== SPBC800.12c – Uncharacterized ubiquitin-like protein C800.12c in Schizosaccharomyces pombe ==

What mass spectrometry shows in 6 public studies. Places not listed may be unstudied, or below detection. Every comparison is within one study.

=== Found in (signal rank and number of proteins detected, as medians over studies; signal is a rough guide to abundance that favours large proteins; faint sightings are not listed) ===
  cultured cells — rank 1300 of 2400 (4 studies, 680 to 1600)

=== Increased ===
  Schizosaccharomyces pombe whole-cell lysates; phosphate-free medium for 8 h vs before starvation: 1.5×
  Schizosaccharomyces pombe whole-cell lysates; phosphate-free medium for 12 h vs before starvation: 1.6×
  Schizosaccharomyces pombe whole-cell lysates; phosphate-free medium for 24 h vs before starvation: 1.4×
  culture medium of Schizosaccharomyces pombe cells grown in defined synthetic medium for 12 h; phosphate starvation for 12 h vs phosphate-replete medium: 1.8× (n=3)